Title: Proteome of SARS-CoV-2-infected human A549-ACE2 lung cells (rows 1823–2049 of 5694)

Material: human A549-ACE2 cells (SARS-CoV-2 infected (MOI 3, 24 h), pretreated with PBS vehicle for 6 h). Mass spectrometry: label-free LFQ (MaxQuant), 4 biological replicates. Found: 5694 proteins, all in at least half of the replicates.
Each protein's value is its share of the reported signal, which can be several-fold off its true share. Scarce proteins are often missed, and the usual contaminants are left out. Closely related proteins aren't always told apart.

1823. Carbonic anhydrase-related protein (CA8)	84 ppm
1824. Transforming acidic coiled-coil-containing protein 2 (TACC2)	84 ppm
1825. Regulator of nonsense transcripts 1 (UPF1)	84 ppm
1826. Ubiquitin-like modifier-activating enzyme 6 (UBA6)	84 ppm
1827. COP9 signalosome complex subunit 5 (COPS5)	84 ppm
1828. Xylulose kinase (XYLB)	84 ppm
1829. Procathepsin L (CTSL)	84 ppm
1830. Ketosamine-3-kinase (FN3KRP)	84 ppm
1831. Ubiquitin-fold modifier-conjugating enzyme 1 (UFC1)	83 ppm
1832. Phosphatidylinositol 5-phosphate 4-kinase type-2 gamma (PIP4K2C)	83 ppm
1833. Sterol-4-alpha-carboxylate 3-dehydrogenase, decarboxylating (NSDHL)	83 ppm
1834. SNARE-associated protein Snapin (SNAPIN)	83 ppm
1835. UPF0488 protein C8orf33 (C8orf33)	83 ppm
1836. Scaffold protein ILK (ILK)	83 ppm
1837. Regulation of nuclear pre-mRNA domain-containing protein 1B (RPRD1B)	83 ppm
1838. Large ribosomal subunit protein mL53 (MRPL53)	83 ppm
1839. DNA repair protein RAD50 (RAD50)	83 ppm
1840. Prostaglandin E synthase (PTGES)	83 ppm
1841. ARF GTPase-activating protein GIT1 (GIT1)	83 ppm
1842. Cytochrome c oxidase assembly factor 6 homolog (COA6)	83 ppm
1843. Kinesin-like protein KIF23 (KIF23)	82 ppm
1844. ATP-dependent Clp protease proteolytic subunit, mitochondrial (CLPP)	82 ppm
1845. Golgin subfamily A member 3 (GOLGA3)	82 ppm
1846. Tetraspanin-6 (TSPAN6)	82 ppm
1847. Eukaryotic translation initiation factor 4E type 2 (EIF4E2)	82 ppm
1848. Carnitine O-palmitoyltransferase 1, liver isoform (CPT1A)	82 ppm
1849. WD repeat-containing protein 55 (WDR55)	82 ppm
1850. Transcription elongation factor SPT5 (SUPT5H)	82 ppm
1851. NudC domain-containing protein 2 (NUDCD2)	82 ppm
1852. STE20-like serine/threonine-protein kinase (SLK)	82 ppm
1853. Replicase polyprotein 1ab (rep) from Severe acute respiratory syndrome coronavirus 2	82 ppm
1854. Protein RRP5 homolog (PDCD11)	81 ppm
1855. Equilibrative nucleoside transporter 1 (SLC29A1)	81 ppm
1856. Serine/threonine-protein phosphatase 2A activator (PTPA)	81 ppm
1857. Ubiquilin-2 (UBQLN2)	81 ppm
1858. Charged multivesicular body protein 1b (CHMP1B)	81 ppm
1859. NADH dehydrogenase [ubiquinone] 1 alpha subcomplex subunit 6 (NDUFA6)	81 ppm
1860. Adapter SH3BGRL (SH3BGRL)	81 ppm
1861. Tax1-binding protein 1 (TAX1BP1)	81 ppm
1862. Zinc finger CCCH domain-containing protein 15 (ZC3H15)	81 ppm
1863. Protein FAM162A (FAM162A)	81 ppm
1864. Tetratricopeptide repeat protein 1 (TTC1)	81 ppm
1865. Folliculin (FLCN)	81 ppm
1866. CUGBP Elav-like family member 1 (CELF1)	81 ppm
1867. Structural maintenance of chromosomes protein 3 (SMC3)	81 ppm
1868. CD2-associated protein (CD2AP)	81 ppm
1869. Large ribosomal subunit protein uL15m (MRPL15)	81 ppm
1870. Rho guanine nucleotide exchange factor 1 (ARHGEF1)	80 ppm
1871. Estradiol 17-beta-dehydrogenase 11 (HSD17B11)	80 ppm
1872. Thimet oligopeptidase (THOP1)	80 ppm
1873. E3 SUMO-protein ligase CBX4 (CBX4)	80 ppm, seen in 3 of 4
1874. Keratin, type I cytoskeletal 19 (KRT19)	80 ppm
1875. Small ribosomal subunit protein uS12m (MRPS12)	80 ppm
1876. Protein transport protein Sec16A (SEC16A)	80 ppm
1877. Transcription factor A, mitochondrial (TFAM)	80 ppm
1878. Transmembrane emp24 domain-containing protein 4 (TMED4)	80 ppm
1879. RNA ligase 1 (RLIG1)	80 ppm
1880. Nuclear cap-binding protein subunit 1 (NCBP1)	80 ppm
1881. Scavenger receptor class B member 1 (SCARB1)	80 ppm
1882. 5'(3')-deoxyribonucleotidase, cytosolic type (NT5C)	80 ppm
1883. Nucleolar protein 16 (NOP16)	80 ppm
1884. 6-phosphofructo-2-kinase/fructose-2,6-bisphosphatase 3 (PFKFB3)	80 ppm
1885. Phosphatidylinositol 4-kinase type 2-alpha (PI4K2A)	79 ppm
1886. Tubulin gamma-1 chain (TUBG1/TUBG2)	79 ppm
1887. Galactose mutarotase (GALM)	79 ppm
1888. RNA-binding protein RO60 (RO60)	79 ppm
1889. DNA fragmentation factor subunit alpha (DFFA)	79 ppm
1890. Transforming growth factor-beta-induced protein ig-h3 (TGFBI)	79 ppm
1891. Shootin-1 (SHTN1)	79 ppm
1892. Caveolae-associated protein 2 (CAVIN2)	79 ppm
1893. Probable cytosolic iron-sulfur protein assembly protein CIAO1 (CIAO1)	79 ppm
1894. ATPase family AAA domain-containing protein 3A (ATAD3A/ATAD3B)	79 ppm
1895. La-related protein 4 (LARP4)	79 ppm
1896. Crk-like protein (CRKL)	79 ppm
1897. Caveolin-2 (CAV2)	79 ppm
1898. Ephrin type-A receptor 2 (EPHA2)	79 ppm
1899. Poly(A)-specific ribonuclease PARN (PARN)	79 ppm
1900. SNW domain-containing protein 1 (SNW1)	79 ppm
1901. Inositol monophosphatase 1 (IMPA1)	79 ppm
1902. Saccharopine dehydrogenase-like oxidoreductase (SCCPDH)	78 ppm
1903. Serine/threonine-protein phosphatase 6 regulatory subunit 3 (PPP6R3)	78 ppm
1904. Nuclear pore complex protein Nup155 (NUP155)	78 ppm
1905. Ribosome maturation protein SBDS (SBDS)	78 ppm
1906. Mothers against decapentaplegic homolog 3 (SMAD3)	78 ppm
1907. Transcription factor p65 (RELA)	78 ppm
1908. Holocytochrome c-type synthase (HCCS)	78 ppm
1909. Rab GDP dissociation inhibitor alpha (GDI1)	78 ppm
1910. Pre-mRNA-processing factor 6 (PRPF6)	78 ppm
1911. 5'-nucleotidase domain-containing protein 1 (NT5DC1)	78 ppm
1912. U6 snRNA-associated Sm-like protein LSm4 (LSM4)	78 ppm
1913. Neurobeachin-like protein 2 (NBEAL2)	78 ppm
1914. Ribosome biogenesis protein NSA2 homolog (NSA2)	78 ppm
1915. COP9 signalosome complex subunit 7a (COPS7A)	77 ppm
1916. LIM and cysteine-rich domains protein 1 (LMCD1)	77 ppm
1917. Egl nine homolog 1 (EGLN1)	77 ppm
1918. Phosducin-like protein 3 (PDCL3)	77 ppm
1919. Melanoma-associated antigen D2 (MAGED2)	77 ppm
1920. Integrin-linked kinase-associated serine/threonine phosphatase 2C (ILKAP)	77 ppm
1921. Testin (TES)	77 ppm
1922. Nucleolar protein 9 (NOP9)	77 ppm
1923. Lysocardiolipin acyltransferase 1 (LCLAT1)	77 ppm
1924. 5'-deoxynucleotidase HDDC2 (HDDC2)	77 ppm
1925. (E3-independent) E2 ubiquitin-conjugating enzyme (UBE2O)	77 ppm
1926. Protein HGH1 homolog (HGH1)	77 ppm
1927. Poliovirus receptor (PVR)	77 ppm
1928. Neuronal cell adhesion molecule (NRCAM)	77 ppm
1929. Oxysterol-binding protein 1 (OSBP)	77 ppm
1930. YLP motif-containing protein 1 (YLPM1)	77 ppm
1931. Cytochrome c oxidase subunit 7A2, mitochondrial (COX7A2)	77 ppm
1932. RNA-binding protein 12B (RBM12B)	77 ppm
1933. Tumor necrosis factor alpha-induced protein 2 (TNFAIP2)	76 ppm
1934. Sister chromatid cohesion protein PDS5 homolog B (PDS5B)	76 ppm
1935. Laminin subunit beta-1 (LAMB1)	76 ppm
1936. Large ribosomal subunit protein uL13m (MRPL13)	76 ppm
1937. Ceroid-lipofuscinosis neuronal protein 6 (CLN6)	76 ppm
1938. Dystroglycan 1 (DAG1)	76 ppm
1939. Tight junction protein 2 (TJP2)	76 ppm
1940. Focal adhesion kinase 1 (PTK2)	76 ppm
1941. Protein SON (SON)	76 ppm
1942. Proteasome adapter and scaffold protein ECM29 (ECPAS)	76 ppm
1943. Bifunctional 3'-phosphoadenosine 5'-phosphosulfate synthase 2 (PAPSS2)	76 ppm
1944. NAD-dependent malic enzyme, mitochondrial (ME2)	76 ppm
1945. Guanine nucleotide-binding protein-like 3 (GNL3)	76 ppm
1946. Eukaryotic translation elongation factor 1 epsilon-1 (EEF1E1)	76 ppm
1947. Mitochondrial import inner membrane translocase subunit Tim8 A (TIMM8A)	76 ppm
1948. V-type proton ATPase subunit d 1 (ATP6V0D1)	76 ppm
1949. COP9 signalosome complex subunit 4 (COPS4)	76 ppm
1950. COMM domain-containing protein 8 (COMMD8)	76 ppm
1951. 1,25-dihydroxyvitamin D(3) 24-hydroxylase, mitochondrial (CYP24A1)	76 ppm
1952. Cleavage and polyadenylation specificity factor subunit 7 (CPSF7)	75 ppm
1953. Derlin-1 (DERL1)	75 ppm
1954. Dedicator of cytokinesis protein 10 (DOCK10)	75 ppm
1955. GRIP and coiled-coil domain-containing protein 2 (GCC2)	75 ppm
1956. ADP-ribosylation factor 5 (ARF5)	75 ppm
1957. 15-hydroxyprostaglandin dehydrogenase [NAD(+)] (HPGD)	75 ppm
1958. Succinate dehydrogenase cytochrome b560 subunit, mitochondrial (SDHC)	75 ppm
1959. DNA-directed RNA polymerase II subunit RPB2 (POLR2B)	75 ppm
1960. Transmembrane protein 41B (TMEM41B)	75 ppm
1961. Histone deacetylase complex subunit SAP18 (SAP18)	75 ppm
1962. HLA class I histocompatibility antigen, C alpha chain (HLA-C)	75 ppm
1963. UDP-glucose 4-epimerase (GALE)	75 ppm
1964. Rho GTPase-activating protein 18 (ARHGAP18)	75 ppm
1965. Replication factor C subunit 3 (RFC3)	75 ppm
1966. Superkiller complex protein 8 (SKIC8)	74 ppm
1967. Transcriptional repressor protein YY1 (YY1)	74 ppm
1968. Vacuolar protein sorting-associated protein 4B (VPS4B)	74 ppm
1969. ER membrane protein complex subunit 1 (EMC1)	74 ppm
1970. Large ribosomal subunit protein uL2m (MRPL2)	74 ppm
1971. Alpha-taxilin (TXLNA)	74 ppm
1972. ATP-dependent clpX-like chaperone, mitochondrial (CLPX)	74 ppm
1973. WASH complex subunit 2C (WASHC2C)	74 ppm
1974. ADP-ribosylation factor 6 (ARF6)	74 ppm
1975. Coiled-coil domain-containing protein 6 (CCDC6)	74 ppm
1976. Vesicle-associated membrane protein 3 (VAMP3)	74 ppm
1977. Septin-10 (SEPTIN10)	74 ppm
1978. Enhancer of mRNA-decapping protein 4 (EDC4)	74 ppm
1979. E3 ubiquitin-protein ligase CHIP (STUB1)	74 ppm
1980. Immunity-related GTPase family Q protein (IRGQ)	74 ppm
1981. Small ribosomal subunit protein mS39 (PTCD3)	74 ppm
1982. Phosphorylase b kinase regulatory subunit beta (PHKB)	73 ppm
1983. Solute carrier family 12 member 2 (SLC12A2)	73 ppm
1984. Survival of motor neuron-related-splicing factor 30 (SMNDC1)	73 ppm
1985. Unconventional myosin-XVIIIa (MYO18A)	73 ppm
1986. TBC1 domain family member 9B (TBC1D9B)	73 ppm
1987. Sorbitol dehydrogenase (SORD)	73 ppm
1988. NEDD8-activating enzyme E1 catalytic subunit (UBA3)	73 ppm
1989. C-terminal-binding protein 1 (CTBP1)	73 ppm
1990. Gem-associated protein 5 (GEMIN5)	73 ppm
1991. ADP-ribosylation factor-like protein 1 (ARL1)	73 ppm
1992. Unconventional myosin-Ie (MYO1E)	73 ppm
1993. Protein kinase C iota type (PRKCI)	73 ppm
1994. Tubulin--tyrosine ligase-like protein 12 (TTLL12)	73 ppm
1995. Mitochondrial adenyl nucleotide antiporter SLC25A24 (SLC25A24)	73 ppm
1996. COP9 signalosome complex subunit 6 (COPS6)	73 ppm
1997. Rho guanine nucleotide exchange factor 16 (ARHGEF16)	73 ppm
1998. CTTNBP2 N-terminal-like protein (CTTNBP2NL)	73 ppm
1999. Gamma-glutamyl hydrolase (GGH)	73 ppm
2000. Protein BRICK1 (BRK1)	72 ppm
2001. Protein phosphatase 1A (PPM1A)	72 ppm
2002. Zinc finger CCCH domain-containing protein 4 (ZC3H4)	72 ppm
2003. Mediator of RNA polymerase II transcription subunit 23 (MED23)	72 ppm
2004. STAM-binding protein (STAMBP)	72 ppm
2005. Interleukin-6 receptor subunit beta (IL6ST)	72 ppm
2006. Death-associated protein 1 (DAP)	72 ppm
2007. U4/U6 small nuclear ribonucleoprotein Prp4 (PRPF4)	72 ppm
2008. Flotillin-1 (FLOT1)	72 ppm
2009. 7-dehydrocholesterol reductase (DHCR7)	72 ppm
2010. Small subunit processome component 20 homolog (UTP20)	72 ppm
2011. Discoidin, CUB and LCCL domain-containing protein 2 (DCBLD2)	72 ppm
2012. Large ribosomal subunit protein eL37 (RPL37)	72 ppm, seen in 2 of 4
2013. BOS complex subunit NOMO2 (NOMO2/NOMO3)	72 ppm
2014. Protein LSM12 (LSM12)	72 ppm
2015. Small ribosomal subunit protein mS23 (MRPS23)	72 ppm
2016. NADH dehydrogenase [ubiquinone] 1 alpha subcomplex subunit 9, mitochondrial (NDUFA9)	72 ppm
2017. OCIA domain-containing protein 2 (OCIAD2)	72 ppm
2018. NudC domain-containing protein 1 (NUDCD1)	72 ppm
2019. Vinexin (SORBS3)	72 ppm
2020. 3-ketoacyl-CoA thiolase, peroxisomal (ACAA1)	72 ppm
2021. Coiled-coil-helix-coiled-coil-helix domain-containing protein 2 (CHCHD2/CHCHD2P9)	72 ppm
2022. Small ribosomal subunit protein mS26 (MRPS26)	72 ppm
2023. Laminin subunit alpha-5 (LAMA5)	72 ppm
2024. Retinol dehydrogenase 11 (RDH11)	72 ppm
2025. CD9 antigen (CD9)	72 ppm
2026. Ribosomal RNA-processing protein 7 homolog A (RRP7A)	72 ppm
2027. Toll-interacting protein (TOLLIP)	72 ppm
2028. Large ribosomal subunit protein mL63 (MRPL57)	71 ppm
2029. Luc7-like protein 3 (LUC7L3)	71 ppm
2030. CCAAT/enhancer-binding protein zeta (CEBPZ)	71 ppm
2031. Succinate dehydrogenase [ubiquinone] iron-sulfur subunit, mitochondrial (SDHB)	71 ppm
2032. Heme-binding protein 1 (HEBP1)	71 ppm
2033. DNA-directed RNA polymerases I and III subunit RPAC1 (POLR1C)	71 ppm
2034. Peroxisomal biogenesis factor 19 (PEX19)	71 ppm
2035. Serine/threonine-protein phosphatase 4 catalytic subunit (PPP4C)	71 ppm
2036. Transcription elongation regulator 1 (TCERG1)	71 ppm
2037. Nucleobindin-2 (NUCB2)	71 ppm
2038. AP-1 complex subunit beta-1 (AP1B1)	71 ppm
2039. Nucleoside diphosphate kinase, mitochondrial (NME4)	71 ppm
2040. Lethal(3)malignant brain tumor-like protein 2 (L3MBTL2)	71 ppm, seen in 3 of 4
2041. Derlin-2 (DERL2)	71 ppm
2042. p53 apoptosis effector related to PMP-22 (PERP)	71 ppm
2043. Electrogenic aspartate/glutamate antiporter SLC25A13, mitochondrial (SLC25A13)	71 ppm
2044. Protein jagunal homolog 1 (JAGN1)	71 ppm, seen in 3 of 4
2045. Calpain-7 (CAPN7)	70 ppm
2046. Metalloreductase STEAP3 (STEAP3)	70 ppm
2047. Gamma-aminobutyric acid receptor-associated protein-like 2 (GABARAPL2)	70 ppm
2048. Outer mitochondrial transmembrane helix translocase (ATAD1)	70 ppm
2049. Ankycorbin (RAI14)	70 ppm